## Proximity partners of the p53 isoform TAp53γ in human U2OS cells (TurboID labelling)

TAp53γ has the full p53 N-terminus and DNA-binding domain but ends in an alternative γ C-terminus that lacks the oligomerization domain. The isoform was fused to the TurboID biotin ligase and induced with tetracycline for 24 h in U2OS osteosarcoma cells. Biotinylated neighbours were purified on streptavidin beads and compared against cells expressing TurboID alone.

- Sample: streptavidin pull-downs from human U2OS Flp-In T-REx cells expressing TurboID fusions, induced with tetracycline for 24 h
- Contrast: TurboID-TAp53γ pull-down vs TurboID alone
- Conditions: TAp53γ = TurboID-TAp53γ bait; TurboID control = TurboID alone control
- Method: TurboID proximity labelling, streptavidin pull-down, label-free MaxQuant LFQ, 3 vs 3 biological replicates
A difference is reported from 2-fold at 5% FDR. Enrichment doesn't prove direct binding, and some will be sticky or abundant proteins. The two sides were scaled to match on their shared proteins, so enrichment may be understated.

Of 2237 proteins tested, 75 were enriched.

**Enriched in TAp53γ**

| gene | name | fold | consistent replicates |
| --- | --- | --- | --- |
| RPA1 | Replication protein A 70 kDa DNA-binding subunit | 9.8-fold | 3/3 |
| BAG6 | Large proline-rich protein BAG6 | 6.6-fold | 3/3 |
| HSPA1A/HSPA1B | Heat shock 70 kDa protein 1A | 6.3-fold | 3/3 |
| GTF3C4 | General transcription factor 3C polypeptide 4 | 5.8-fold | 3/3 |
| RPA2 | Replication protein A 32 kDa subunit | 5.3-fold | 3/3 |
| TXNL1 | Thioredoxin-like protein 1 | 4.8-fold | 3/3 |
| RPA3 | Replication protein A 14 kDa subunit | 4.3-fold | 3/3 |
| SAP130 | Histone deacetylase complex subunit SAP130 | 4.3-fold | 3/3 |
| NUDC | Nuclear migration protein nudC | 4.1-fold | 3/3 |
| IRF2BP2 | Interferon regulatory factor 2-binding protein 2 | 4-fold | 3/3 |
| RNF40 | E3 ubiquitin-protein ligase BRE1B | 3.8-fold | 3/3 |
| ACTR8 | Actin-related protein 8 | 3.7-fold | 3/3 |
| CACYBP | Calcyclin-binding protein | 3.7-fold | 3/3 |
| ZC3H13 | Zinc finger CCCH domain-containing protein 13 | 3.6-fold | 3/3 |
| SRCAP | Helicase SRCAP | 3.3-fold | 3/3 |
| USP5 | Ubiquitin carboxyl-terminal hydrolase 5 | 3.1-fold | 3/3 |
| TRIM33 | E3 ubiquitin-protein ligase TRIM33 | 3-fold | 3/3 |
| SUGT1 | Protein SGT1 homolog | 3-fold | 3/3 |
| NELFA | Negative elongation factor A | 3-fold | 3/3 |
| HEXIM1 | Protein HEXIM1 | 3-fold | 3/3 |
| CHORDC1 | Cysteine and histidine-rich domain-containing protein 1 | 2.9-fold | 3/3 |
| SLC4A1AP | Kanadaptin | 2.9-fold | 3/3 |
| CREBBP | CREB-binding protein | 2.9-fold | 3/3 |
| TRMT6 | tRNA (adenine(58)-N(1))-methyltransferase non-catalytic subunit TRM6 | 2.9-fold | 3/3 |
| HTATSF1 | 17S U2 SnRNP complex component HTATSF1 | 2.8-fold | 3/3 |
| GTF3C1 | General transcription factor 3C polypeptide 1 | 2.8-fold | 3/3 |
| RECQL | ATP-dependent DNA helicase Q1 | 2.8-fold | 3/3 |
| DDX42 | ATP-dependent RNA helicase DDX42 | 2.8-fold | 3/3 |
| ILKAP | Integrin-linked kinase-associated serine/threonine phosphatase 2C | 2.8-fold | 3/3 |
| RNMT | mRNA cap guanine-N(7) methyltransferase | 2.7-fold | 3/3 |
| DFFA | DNA fragmentation factor subunit alpha | 2.7-fold | 3/3 |
| SUPT6H | Transcription elongation factor SPT6 | 2.7-fold | 3/3 |
| AKAP17A | A-kinase anchor protein 17A | 2.7-fold | 2/2 |
| NMT1 | Glycylpeptide N-tetradecanoyltransferase 1 | 2.6-fold | 3/3 |
| TRIM28 | Transcription intermediary factor 1-beta | 2.6-fold | 3/3 |
| JCAD | Junctional cadherin 5-associated protein | 2.6-fold | 2/2 |
| PPM1G | Protein phosphatase 1G | 2.5-fold | 3/3 |
| TPR | Nucleoprotein TPR | 2.5-fold | 3/3 |
| CBX1 | Chromobox protein homolog 1 | 2.4-fold | 3/3 |
| ZC3H11A | Zinc finger CCCH domain-containing protein 11A | 2.4-fold | 3/3 |
| TADA3 | Transcriptional adapter 3 | 2.4-fold | 3/3 |
| ASXL2 | Putative Polycomb group protein ASXL2 | 2.4-fold | 3/3 |
| ABRAXAS2 | BRISC complex subunit Abraxas 2 | 2.3-fold | 3/3 |
| MED8 | Mediator of RNA polymerase II transcription subunit 8 | 2.3-fold | 3/3 |
| MRPL18 | Large ribosomal subunit protein uL18m | 2.3-fold | 3/3 |
| MED22 | Mediator of RNA polymerase II transcription subunit 22 | 2.3-fold | 3/3 |
| NDN | Necdin | 2.2-fold | 3/3 |
| TTC1 | Tetratricopeptide repeat protein 1 | 2.2-fold | 3/3 |
| SUGP1 | SURP and G-patch domain-containing protein 1 | 2.2-fold | 3/3 |
| BRD4 | Bromodomain-containing protein 4 | 2.2-fold | 3/3 |
| GPKOW | G-patch domain and KOW motifs-containing protein | 2.2-fold | 3/3 |
| PAPSS2 | Bifunctional 3'-phosphoadenosine 5'-phosphosulfate synthase 2 | 2.2-fold | 2/2 |
| GTF2F2 | General transcription factor IIF subunit 2 | 2.1-fold | 3/3 |
| PINX1 | PIN2/TERF1-interacting telomerase inhibitor 1 | 2.1-fold | 3/3 |
| FOXK2 | Forkhead box protein K2 | 2.1-fold | 3/3 |
| ZC3H4 | Zinc finger CCCH domain-containing protein 4 | 2.1-fold | 3/3 |
| NXF1 | Nuclear RNA export factor 1 | 2.1-fold | 3/3 |
| BTAF1 | TATA-binding protein-associated factor 172 | 2.1-fold | 3/3 |
| CRYAB | Alpha-crystallin B chain | 2.1-fold | 3/3 |
| CASP8AP2 | CASP8-associated protein 2 | 2.1-fold | 2/2 |
| TP53BP1 | TP53-binding protein 1 | 2.1-fold | 3/3 |
| TRIM24 | Transcription intermediary factor 1-alpha | 2.1-fold | 3/3 |
| SMARCA2 | SWI/SNF-related matrix-associated actin-dependent regulator of chromatin subfamily A member 2 | 2.1-fold | 3/3 |
| RNF20 | E3 ubiquitin-protein ligase BRE1A | 2.1-fold | 3/3 |
| ZFC3H1 | Zinc finger C3H1 domain-containing protein | 2.1-fold | 3/3 |
| EXOSC6 | Exosome complex component MTR3 | 2-fold | 3/3 |
| POLR3C | DNA-directed RNA polymerase III subunit RPC3 | 2-fold | 3/3 |
| BOD1L1 | Biorientation of chromosomes in cell division protein 1-like 1 | 2-fold | 3/3 |
| SRBD1 | S1 RNA-binding domain-containing protein 1 | 2-fold | 3/3 |
| MYLK | Myosin light chain kinase, smooth muscle | 2-fold | 3/3 |
| NIPBL | Nipped-B-like protein | 2-fold | 3/3 |
| ZMAT2 | Zinc finger matrin-type protein 2 | 2-fold | 3/3 |
| DIS3 | Exosome complex exonuclease RRP44 | 2-fold | 3/3 |
| DIDO1 | Death-inducer obliterator 1 | 2-fold | 3/3 |

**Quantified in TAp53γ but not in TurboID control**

| gene | description | replicates detected |
| --- | --- | --- |
| TP53 | Cellular tumor antigen p53 | 3/3 |

Alongside nuclear factors such as the RPA complex (RPA1, RPA2, RPA3), the list contains chaperones and co-chaperones: BAG6, HSPA1A/HSPA1B, CACYBP, SUGT1, CHORDC1 and NUDC. Together these suggest the fusion is partly handled as a misfolded client. Proximity labelling reports neighbours within a short radius rather than stable complexes.